## NCU03102 – 40S ribosomal protein S11 in Neurospora crassa

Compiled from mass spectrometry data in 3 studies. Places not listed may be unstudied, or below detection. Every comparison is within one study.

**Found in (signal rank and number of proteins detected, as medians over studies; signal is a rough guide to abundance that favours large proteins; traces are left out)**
cultured cells: #120 of 3200 (2 studies, 110 to 140)
mycelium: #290 of 3600 (1 study)
conidia: #500 of 3600 (1 study)